**Ndufaf2 NADH dehydrogenase [ubiquinone] 1 alpha subcomplex assembly factor 2 in Mus musculus**

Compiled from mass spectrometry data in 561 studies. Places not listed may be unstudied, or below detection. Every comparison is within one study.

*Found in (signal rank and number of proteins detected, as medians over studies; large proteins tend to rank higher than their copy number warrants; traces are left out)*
- E0771 cells | no. 430 of 6000 (1 study)
- gonadal white adipocytes | no. 520 of 7600 (1 study)
- sperm | no. 410 of 4200 (3 studies, 240 to 820)
- round spermatids | no. 560 of 5200 (1 study)
- hepatocytes | no. 770 of 5300 (4 studies, 580 to 2100)
- adipose tissue | no. 910 of 6500 (1 study)
- colon epithelium (Mus musculus with Citrobacter rodentium) | no. 940 of 6300 (1 study)
- left ventricle | no. 830 of 4800 (5 studies, 750 to 1700)
- Neuro-2a cells | no. 1100 of 6900 (3 studies, 670 to 1100)
- intestinal crypts | no. 850 of 4100 (1 study)
- brainstem | no. 950 of 5000 (2 studies, 650 to 1200)
- hematopoietic progenitor cells | no. 1100 of 6600 (1 study)
- heart | no. 940 of 3700 (32 studies, middle half 760 to 1400)
- tenocytes | no. 1200 of 6200 (1 study)
- cardiomyocytes | no. 1200 of 5800 (2 studies, 960 to 1400)
- right ventricle | no. 1100 of 4800 (4 studies, 690 to 1700)
- hepatoma cells | no. 1500 of 8600 (1 study)
- dorsal root ganglion | no. 1400 of 7900 (3 studies, 1100 to 1700)
- heart left ventricle | no. 1200 of 4600 (4 studies, 920 to 1200)
- spinal cord neural stem cells | no. 1300 of 5400 (1 study)
- intestinal epithelial cells | no. 1500 of 7300 (1 study)
- C2C12 myotubes | no. 1300 of 5300 (2 studies, 880 to 1700)
- Purkinje cells | no. 920 of 2600 (1 study)
- diaphragm | no. 1400 of 6100 (1 study)
- primary hepatocytes | no. 1300 of 4900 (2 studies, 660 to 2000)
- small intestine epithelium | no. 1300 of 4900 (1 study)
- Th17 cells | no. 1500 of 6000 (1 study)
- NSC-34 cells | no. 1500 of 6300 (1 study)
- neural stem cells | no. 1600 of 6500 (2 studies, 1400 to 1800)
- kidney tubules | no. 1500 of 6100 (2 studies, 1300 to 1800)
- gastric epithelial cells | no. 1300 of 4400 (1 study)
- IMG microglial cells | no. 1800 of 7700 (2 studies, 1400 to 2300)
- quadriceps muscle | no. 1200 of 3100 (3 studies, 1100 to 1800)
- lung adenocarcinoma cells | no. 1600 of 5500 (1 study)
- embryonic cerebral cortex | no. 1700 of 6200 (2 studies, 1200 to 2200)
- GT1-7 cells | no. 1300 of 3700 (1 study)
- cultured hippocampal neurons | no. 1400 of 4400 (1 study)
- soleus muscle | no. 1500 of 4900 (4 studies, 1400 to 1800)
- brown adipose tissue | no. 1400 of 4300 (11 studies, middle half 1000 to 1800)
- glomeruli | no. 2200 of 9700 (1 study)
- colon epithelial cells | no. 1500 of 4700 (5 studies, 1000 to 2000)
- cortex | no. 1600 of 5400 (2 studies, 1000 to 2200)
- pancreatic cancer organoids | no. 1600 of 5100 (1 study)
- left atrium | no. 1600 of 5300 (2 studies)
- cerebellum | no. 1700 of 5700 (8 studies, middle half 1400 to 2100)
- ventral tegmental area | no. 1300 of 3200 (1 study)
- large intestine | no. 1900 of 7300 (1 study)
- intestine | no. 2000 of 7600 (3 studies, 1800 to 3100)
- testis | no. 1700 of 5200 (9 studies, middle half 820 to 1900)
- right atrium | no. 1700 of 5500 (2 studies, 1700 to 1800)
- MIN6 cells | no. 2100 of 8300 (1 study)
- pancreatic cancer cells | no. 2000 of 7100 (1 study)
- cancer-associated fibroblasts | no. 1800 of 5500 (1 study)
- cortical neurons | no. 1800 of 6000 (5 studies, 1500 to 2700)
- Hepa 1-6 cells | no. 1900 of 6100 (2 studies, 1300 to 2500)
- kidney | no. 1800 of 5700 (21 studies, middle half 1300 to 2000)
- forebrain | no. 2100 of 7600 (1 study)
- thoracic aorta | no. 2100 of 7900 (1 study)
- striatum | no. 1800 of 5400 (8 studies, middle half 1600 to 2500)
- frontal cortex | no. 1800 of 5400 (2 studies, 1700 to 1900)
- brain endothelial cells | no. 1700 of 4900 (4 studies, 1400 to 1800)
- gonadal adipose tissue | no. 1900 of 6400 (1 study)
- skeletal muscle fibers | no. 1000 of 1800 (1 study)
- spinal cord | no. 1400 of 3300 (5 studies, 1300 to 1500)
- liver | no. 1800 of 5100 (74 studies, middle half 1400 to 2100)
- BMA3.1A7 cells | no. 1800 of 5500 (1 study)
- fibroblasts | no. 2000 of 6400 (2 studies, 1900 to 2000)
- mast cells | no. 2000 of 6600 (1 study)
- astrocytes | no. 2100 of 6800 (2 studies, 1100 to 3000)
- pancreas | no. 2200 of 7400 (2 studies, 2100 to 2200)
- sciatic nerve | no. 2100 of 6700 (4 studies, 1700 to 2500)
- CD8+ T cells | no. 2100 of 6800 (10 studies, middle half 1500 to 2600)
- prefrontal cortex | no. 1900 of 5600 (4 studies, 1300 to 2300)
- Hoxb8-derived macrophages | no. 1800 of 5100 (2 studies)
- immortalized macrophages | no. 1800 of 4900 (1 study)
- embryonic fibroblasts | no. 2100 of 6400 (21 studies, middle half 1800 to 2400)
- ovary | no. 2200 of 6900 (2 studies, 1500 to 2800)
- neuroblastoma tumor | no. 2400 of 8200 (2 studies, 2200 to 2600)
- hippocampus | no. 1800 of 4800 (33 studies, middle half 1500 to 2300)
- epididymal white adipose tissue | no. 2000 of 5500 (4 studies, 1600 to 2400)
- blood progenitor cells | no. 2400 of 8300 (1 study)
- NIH-3T3 cells | no. 2000 of 5700 (5 studies, 1500 to 2800)
- T-cell blasts | no. 1700 of 4100 (1 study)
- small intestine | no. 2100 of 6000 (2 studies, 1200 to 3000)
- brain | no. 2000 of 5500 (38 studies, middle half 1500 to 2400)
- Pfa1 embryonic fibroblasts | no. 1200 of 1900 (1 study)
- intestinal organoids | no. 2000 of 5300 (2 studies, 2000 to 2100)
- heart infarct border zone | no. 1500 of 2900 (1 study)
- superior mesenteric artery | no. 1400 of 2400 (1 study)
- abscess interface (Mus musculus with Staphylococcus aureus) | no. 1300 of 2200 (1 study)
- cerebral cortex | no. 2200 of 6300 (11 studies, middle half 1900 to 2700)
- LM3 cells | no. 2100 of 5800 (1 study)
- corpus callosum | no. 2000 of 5100 (2 studies, 1500 to 2600)
- nucleus accumbens | no. 2100 of 5400 (1 study)
- Y1 cells | no. 1600 of 3400 (1 study)
- colon | no. 2400 of 7500 (5 studies, 1700 to 3500)
- kidney glomerulus | no. 2700 of 8800 (1 study)
- immortalized bone marrow-derived macrophages | no. 1900 of 4400 (5 studies, 1800 to 2700)
- skeletal muscle | no. 1700 of 3500 (10 studies, middle half 1600 to 2400)
- retina | no. 1900 of 4500 (7 studies, 1100 to 4500)
- B16 cells | no. 2100 of 5600 (1 study)
- hypothalamus | no. 2300 of 6700 (4 studies, 1400 to 3200)
- Hoxb8 progenitor cells | no. 2000 of 4800 (1 study)
- subcutaneous adipose tissue | no. 2700 of 8700 (1 study)
- tendon | no. 1700 of 3600 (1 study)
- macrophages | no. 2100 of 5500 (2 studies, 1600 to 2700)
- LLC cells | no. 2200 of 5500 (1 study)
- Hoxb8-FL cells | no. 1500 of 2600 (1 study)
- B16-F10 cells | no. 2500 of 7400 (1 study)
- spermatogonia | no. 2000 of 4600 (1 study)
- hippocampal neurons | no. 2500 of 7300 (2 studies, 1800 to 3300)
- olfactory bulb | no. 2000 of 4800 (2 studies, 1900 to 2200)
- visceral adipose tissue | no. 2400 of 6300 (2 studies, 2100 to 2600)
- muscle-tendon junction | no. 1700 of 3400 (1 study)
- reticulocytes | no. 1600 of 2700 (1 study)
- lung tumor | no. 2000 of 4400 (1 study)
- Hoxb8-derived neutrophils | no. 1900 of 3900 (1 study)
- pluripotent stem cells | no. 2500 of 7000 (1 study)
- leukemia stem cells | no. 2300 of 6100 (2 studies, 2100 to 2600)
- embryo head | no. 2600 of 7400 (1 study)
- glomerulus | no. 2200 of 5100 (4 studies, 2000 to 2800)
- primary myoblasts | no. 2200 of 5000 (2 studies, 1500 to 2900)
- γδT17 cells | no. 2400 of 6100 (1 study)
- Th2 cells | no. 2600 of 7200 (2 studies, 2400 to 2900)
- lung fibroblasts | no. 2600 of 7100 (1 study)
- bone marrow inflammatory monocytes | no. 2600 of 6700 (1 study)
- lymph node T cells | no. 2600 of 7000 (1 study)
- gastrocnemius muscle | no. 2000 of 4100 (3 studies, 1300 to 2700)
- medial prefrontal cortex | no. 1600 of 2400 (1 study)
- cardiac outflow tract | no. 2500 of 6200 (1 study)
- pancreatic islets | no. 2700 of 7200 (4 studies, 2100 to 3300)
- forebrain excitatory neurons | no. 2200 of 4700 (1 study)
- osteoclasts | no. 1900 of 3400 (1 study)
- MEF cells | no. 2300 of 5100 (1 study)
- CGR8 cells | no. 2500 of 6000 (1 study)
- subcutaneous white adipose tissue | no. 2600 of 6100 (3 studies, 2000 to 3000)
- CD4+ T cells | no. 2800 of 7100 (7 studies, 1900 to 3500)
- embryonic stem cells | no. 2400 of 5100 (20 studies, middle half 2200 to 2600)
- Pfa1 cells | no. 2100 of 4100 (1 study)
- paw skin | no. 2800 of 6900 (2 studies, 2600 to 3000)
- RAW264.7 cells | no. 2400 of 5100 (4 studies, 720 to 3200)
- muscle | no. 2000 of 3500 (2 studies, 1800 to 2100)
- BV-2 cells | no. 2600 of 6200 (3 studies, 2400 to 2700)
- spinal cord stem cell cultures | no. 2400 of 4900 (1 study)
- blood myeloid cells | no. 2600 of 6000 (1 study)
- thymus | no. 3000 of 7800 (3 studies, 2300 to 4300)
- sublingual gland | no. 2100 of 3900 (1 study)
- morula | no. 2200 of 4300 (2 studies, 1500 to 3000)
- alveolar type 2 cells | no. 2100 of 3700 (1 study)
- T cells | no. 2800 of 6800 (2 studies, 2800 to 2900)
- NCU10K cells | no. 2100 of 3600 (1 study)
- submandibular gland | no. 2200 of 3900 (1 study)
- J774A.1 cells | no. 2700 of 5900 (1 study)
- aorta | no. 2300 of 4200 (2 studies, 2200 to 2400)
- liver-recruited macrophages | no. 2400 of 4600 (1 study)
- neural retina | no. 2800 of 6200 (2 studies, 2100 to 3500)
- primary neurons | no. 3400 of 9200 (1 study)
- activated splenocytes | no. 2600 of 5000 (1 study)
- blastocyst | no. 2600 of 5200 (2 studies, 2000 to 3200)
- lung | no. 2900 of 6300 (13 studies, middle half 2500 to 3200)
- somites | no. 3200 of 7500 (1 study)
- cortical astrocytes | no. 3000 of 6500 (1 study)
- skin fibroblasts | no. 2700 of 5400 (1 study)
- proximal colon | no. 2800 of 5900 (1 study)
- induced regulatory T cells | no. 2300 of 3800 (1 study)
- thalamus | no. 3500 of 8800 (1 study)
- liver sinusoidal endothelial cells | no. 3000 of 6500 (1 study)
- cecum | no. 2400 of 4200 (1 study)
- N9 microglia | no. 3000 of 6300 (1 study)
- cortico-hippocampal neurons | no. 2300 of 3800 (1 study)
- distal colon | no. 2900 of 6000 (1 study)
- Paneth cells (Mus musculus with Salmonella enterica) | no. 2600 of 4600 (1 study)
- anterior presomitic mesoderm | no. 3300 of 7500 (1 study)
- bone marrow-derived macrophages | no. 3000 of 6300 (6 studies, 2200 to 3700)
- peritoneal exudate cells | no. 2600 of 4700 (1 study)
- late 2-cell embryo | no. 2800 of 5200 (2 studies, 2700 to 2900)
- pre-B cells | no. 2100 of 3100 (1 study)
- stomach | no. 3400 of 7700 (3 studies, 2300 to 3500)
- microglia | no. 2900 of 5600 (8 studies, middle half 2300 to 3400)
- spleen | no. 3200 of 7000 (10 studies, middle half 2600 to 3700)
- muscle stem cells | no. 3000 of 5900 (2 studies, 2500 to 3400)
- splenic red pulp macrophages | no. 3100 of 6400 (1 study)
- dentate gyrus | no. 2700 of 4700 (1 study)
- activated B cells | no. 3400 of 7800 (2 studies, 2700 to 4100)
- lens | no. 2200 of 3200 (1 study)
- cultured microglia | no. 3300 of 7000 (1 study)
- cytotoxic T cells | no. 3200 of 6600 (5 studies, 2700 to 3400)
- mIMCD-3 cells | no. 2800 of 5100 (2 studies, 2000 to 3600)
- hippocampal CA pyramidal cell layer | no. 2400 of 3800 (1 study)
- preCFU-E bone marrow progenitors | no. 2600 of 4400 (1 study)
- midbrain | no. 2800 of 5100 (1 study)
- posterior presomitic mesoderm | no. 3400 of 7400 (1 study)
- Ba/F3 cells | no. 3000 of 5700 (1 study)
- C2C12 cells | no. 3100 of 6100 (2 studies, 2700 to 3600)
- Paneth cells | no. 2700 of 4600 (1 study)
- podocytes | no. 3500 of 7400 (1 study)
- cortical GFP-negative cells | no. 2700 of 4700 (1 study)
- ileum | no. 3200 of 6100 (1 study)
- ML-1 cells | no. 3500 of 7000 (1 study)
- alveolar macrophages | no. 2700 of 4000 (1 study)
- reprogrammed hepatocytes | no. 2600 of 3800 (1 study)
- kidney medullary cells | no. 2800 of 4200 (1 study)
- peritoneal mast cells | no. 3000 of 4700 (1 study)
- preMegE bone marrow progenitors | no. 2800 of 4200 (1 study)
- B cells | no. 3600 of 6800 (2 studies, 3100 to 4100)
- MutuDC cells | no. 3500 of 6400 (1 study)
- late 1-cell embryo | no. 3200 of 5200 (2 studies)
- pancreatic epithelial cells | no. 3300 of 5400 (1 study)
- spinal cord macrophages | no. 4100 of 8400 (1 study)
- spleen B cells | no. 3500 of 5900 (2 studies, 3300 to 3700)
- embryo | no. 3400 of 5700 (1 study)
- MII oocytes | no. 3400 of 5200 (2 studies, 3300 to 3500)
- preosteoclasts | no. 3500 of 5600 (1 study)
- bone marrow | no. 4200 of 7600 (2 studies, 3600 to 4900)
- bEnd.3 cells | no. 3600 of 5300 (2 studies, 3400 to 3800)
- gastruloids | no. 3500 of 5000 (1 study)
- head | no. 3900 of 5800 (1 study)
- peritoneal macrophages | no. 4700 of 6800 (1 study)
- hippocampal graft (Homo sapiens with Mus musculus) | no. 5200 of 7600 (1 study)

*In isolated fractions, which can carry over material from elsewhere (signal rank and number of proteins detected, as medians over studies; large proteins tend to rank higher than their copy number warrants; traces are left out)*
- hippocampus, autophagic vesicles | no. 280 of 1800 (1 study)
- heart, mitochondria | no. 340 of 2100 (2 studies, 220 to 460)
- brain and spinal cord, myelin | no. 540 of 4400 (1 study)
- brain, mitochondria | no. 470 of 2500 (2 studies, 330 to 610)
- kidney, mitochondria | no. 420 of 1600 (1 study)
- heart, membranes | no. 790 of 4900 (1 study)
- GT1-7 cells, light organelle pellet | no. 680 of 3500 (1 study)
- brown adipocytes, mitochondria | no. 700 of 3200 (1 study)
- GT1-7 cells, mitochondria | no. 740 of 3400 (1 study)
- hepatic stellate cells, membranes | no. 820 of 3900 (1 study)
- hippocampus, synaptosomes | no. 740 of 3000 (3 studies, 580 to 2200)
- liver, mitochondria | no. 640 of 2200 (2 studies, 580 to 710)
- brown adipose tissue, mitochondria | no. 920 of 4300 (1 study)
- bone marrow, membranes | no. 1400 of 8500 (1 study)
- striatum, synaptic membranes | no. 830 of 3000 (1 study)
- heart left ventricle, soluble fraction | no. 1100 of 3800 (1 study)
- cortical neuron soma, soma | no. 1500 of 5800 (1 study)
- mesothelial cells, membranes | no. 1600 of 6000 (1 study)
- cerebral cortex, synaptoneurosomes | no. 2100 of 8600 (1 study)
- small intestinal epithelial cells, membranes | no. 1800 of 6400 (1 study)
- liver, cytoplasm | no. 1900 of 6600 (1 study)
- striatum, synaptosomes | no. 2200 of 7800 (1 study)
- cerebral cortex, synaptosomes | no. 2400 of 8100 (1 study)

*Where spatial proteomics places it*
- mitochondrion | cortical neurons, primary neurons, liver, E14TG2a cells

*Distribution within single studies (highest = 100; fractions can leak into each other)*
- kidney mitochondria 100, heart mitochondria 72, brown adipose tissue mitochondria 62, liver mitochondria 21
- left ventricle 100, right ventricle 82, left atrium 31, right atrium 28
- lung 100, kidney 68, thymus 29
- BV-2 cells 100, cultured microglia 55, microglia 17
- heart 100, brain 78, kidney 77, liver 48, down to bone marrow 14
- dorsal spinal cord 100, dorsal root ganglion 45, sciatic nerve 28, paw skin 15
- tectum 100, cerebellum 96, striatum 81, septum 71, down to hippocampus 38
- fractions of 4T1 cells: motile vesicles 100, blebbisomes 47, 2800 g pellet 12, large extracellular vesicles 5, down to small extracellular vesicles 1

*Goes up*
- activated vs naive [primary B cells from mouse lymph nodes]: 1.9-fold (n=3)
- anti-CD40 (40 h) vs naive [B cells purified from lymph nodes of adult C57BL/6 mice]: 1.6-fold (n=3)
- anti-CD40 + IL-4 (40 h) vs naive [B cells purified from lymph nodes of adult C57BL/6 mice]: 2.8-fold (n=3)
- anti-IgM (40 h) vs naive [B cells purified from lymph nodes of adult C57BL/6 mice]: 2.2-fold (n=3)
- anti-IgM + anti-CD40 (40 h) vs naive [B cells purified from lymph nodes of adult C57BL/6 mice]: 2.4-fold (n=3); this study has 2 more such comparisons
- Compound 27 Elovl1 inhibitor (7 days) vs vehicle [membrane fraction of bone marrow cells from INR leukemic mice co-cultured with bone marrow endothelial cells]: 1.7-fold (n=3)
- 4 weeks vs 1 week of age [brain of C57BL/6J mice]: 1.6-fold (n=9)
- 12 weeks high-fat diet vs chow diet, in wild type [brown adipose tissue of mice]: 2.1-fold (n=4)
- CD3/CD28 activation for 24 h vs non-stimulated, empty vector [primary CD4+ T cells from mice transduced with an empty vector]: 1.6-fold (n=4)
- CD3/CD28 activation for 48 h vs non-stimulated, empty vector [primary CD4+ T cells from mice transduced with an empty vector]: 1.8-fold (n=4)
- CYLD-deficient vs wild-type, day 3 of reprogramming [mouse embryonic fibroblasts and early iPSC colonies during reprogramming with Yamanaka factors]: 2.2-fold (n=3)
- CYLD-deficient vs wild-type, day 4 of reprogramming [mouse embryonic fibroblasts and early iPSC colonies during reprogramming with Yamanaka factors]: 1.8-fold (n=3)
- COX10 knockout vs wild type [gastrocnemius muscle of adult male mice]: 2.2-fold (n=3)
- Ssbp1 knockout vs control [ultrapure mitochondria isolated from hearts of 17-week-old mice]: 1.5-fold (n=5)
- Tfam knockout vs control [Percoll-purified mitochondria from hearts of mice]: 1.6-fold (n=2)
- 4 weeks vs 1 week of age [kidney of C57BL/6J mice]: 2-fold (n=10)
- hepatocyte Tsc1 knockout with RagA GTP vs wild type [livers of adult female mice after 24 h fasting]: 1.3-fold (n=4)
- osmotic stress (sucrose 450 mosm/L, 24 h) vs control medium, both mock transfected [mouse embryonic fibroblast (MEF) cells]: 2.1-fold (n=5)
- osmotic stress (sucrose 450 mosm/L, 24 h) vs control medium, both Bpgm knockdown [mouse embryonic fibroblast (MEF) cells]: 2.1-fold (n=5)
- Ndufs4 knockout vs non-targeting control [allograft tumors of mouse melanoma cells grown in C57BL/6 mice]: 1.4-fold (n=4)
- cold (5 °C) vs thermoneutral (30 °C), 3 weeks [subcutaneous white adipose tissue of male C57BL/6J mice]: 2.5-fold (n=5)

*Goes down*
- MYCi361 vs untreated, both activated [primary B cells from mouse lymph nodes]: 1.7-fold (n=3)
- sorafenib vs DMSO [C2C12 mouse myotubes]: 2-fold (n=3)
- Pex2 knockout vs control [cerebral cortex of 10-day-old mice]: 1.6-fold (n=5)
- Elp3 knockout vs control, both with 50 nM rapamycin [mouse EPP2 pancreatic cancer cells with doxycycline-induced Cas9]: 1.5-fold (n=5)
- Oma1 knockout vs wild-type Oma1, both with cardiac Cox10 knockout [heart of young mice]: 1.5-fold (n=5)
- Rbm20 R636Q knock-in vs wild type [NP-40 soluble fraction of left ventricles of 14-17 week old mice]: 1.4-fold (n=6)
- Stard7 intestinal epithelial knockout vs Stard7 floxed control, in Apc+/Min mice [intestinal crypts from 100-day-old Apc+/Min mice]: 1.7-fold (n=5)
- 32 °C vs 37 °C, both in 350 mOsm/l medium [quiescent primary lung fibroblasts from mice, grown to confluence in culture]: 1.3-fold (n=2)
- Pkp2 conditional knockout vs control [right ventricle of mice]: 1.3-fold (n=5)
- smooth muscle-specific LRP1 knockout vs wild type [superior mesenteric artery of 14-week-old mice]: 2.1-fold (n=4)
- Mov10l1 conditional knockout vs littermate control [testes of adult mice]: 1.6-fold (n=5)

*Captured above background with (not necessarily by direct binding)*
- Twinkle-APEX2 vs empty vector [APEX2 proximity-labelling streptavidin pull-downs from mouse C2C12 myoblasts]: quantified only in Twinkle-APEX2 (n=3)
- Twinkle-K320E-APEX2 vs empty vector [APEX2 proximity-labelling streptavidin pull-downs from mouse C2C12 myoblasts]: quantified only in K320E-APEX2 (n=3)
- Advillin-Cre TurboID vs Cre-negative control, both given biotin water [streptavidin pull-downs from L3-L5 dorsal root ganglia of adult mice fed biotin water]: quantified only in TurboID neurons (n=8)
- BIN1 isoform 1-TurboID vs cytosolic TurboID proximity labeling [streptavidin pull-downs of TurboID-biotinylated proteins from mouse N2a neuroblastoma cells stably expressing TurboID, labelled with 50 µM biotin for 30 min]: 2.8-fold (n=3)
- SSBP1 antibody vs PABPC1 antibody [antibody-guided proximity-labeling pull-downs from mouse RAW264.7 macrophage cells]: 3.7-fold (n=3)

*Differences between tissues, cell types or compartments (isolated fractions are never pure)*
- MoVes vs small EVs [extracellular vesicles from mouse 4T1 breast cancer cells]: 84-fold higher (n=3)
- MoVes vs large EVs [extracellular vesicles from mouse 4T1 breast cancer cells]: 15-fold higher (n=3)
- dorsal spinal cord vs dorsal root ganglia [Mus musculus]: 2.2-fold higher (n=6)
- kidney vs liver [Mus musculus mitochondria]: 3.8-fold higher (n=5)
- left atrium vs left ventricle [heart tissue of mice]: 3.1-fold lower (n=3)
- liver vs heart [Mus musculus mitochondria]: 3.1-fold lower (n=5)
- liver vs brain [Mus musculus]: 1.4-fold lower (n=2)
- lung vs liver, ZT10 [Mus musculus nuclear extract]: 3.1-fold lower (n=3)
- right atrium vs right ventricle [heart tissue of mice]: 2.9-fold lower (n=3)

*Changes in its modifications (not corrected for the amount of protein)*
- Y136 phosphotyrosine (Q59J78): Fgfr2 lacking exon 18 vs full-length Fgfr2 [mouse NMuMG mammary epithelial cells stably expressing the indicated construct]: 1.7-fold higher (n=3)